ZMO0935 Glutathione S-transferase domain protein, Zymomonas mobilis

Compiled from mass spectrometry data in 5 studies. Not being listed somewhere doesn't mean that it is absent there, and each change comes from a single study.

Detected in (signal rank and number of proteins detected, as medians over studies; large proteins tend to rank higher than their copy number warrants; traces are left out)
• cultured cells  no. 530 of 1500 (5 studies, 420 to 880)

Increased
• cellobiose-adapted growth vs glucose growth, in cell pellets of Zymomonas mobilis ZM4 expressing Caulobacter crescentus glycosyl hydrolase GH3: 1.6-fold (n=3)
• aerobic vs anaerobic growth, rich medium, stationary phase, in Zymomonas mobilis ZM4 cells grown in rich medium with glucose: 1.6-fold (n=3)
• 6 h vs first sample during ammonium-limited shift to N2 fixation, in anaerobic minimal-medium cultures of Zymomonas mobilis ZM4 grown on glucose: 2.1-fold (n=3)
• 50% hydrolysate vs minimal medium, in Zymomonas mobilis ZM4 cultures grown anaerobically: 2.1-fold (n=3)
• 100% hydrolysate vs minimal medium, in Zymomonas mobilis ZM4 cultures grown anaerobically: 3.1-fold (n=3)

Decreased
• minimal vs rich medium, anaerobic, stationary phase, in Zymomonas mobilis ZM4 cells grown in minimal medium with glucose vs Zymomonas mobilis ZM4 cells grown in rich medium with glucose: 1.6-fold (n=3)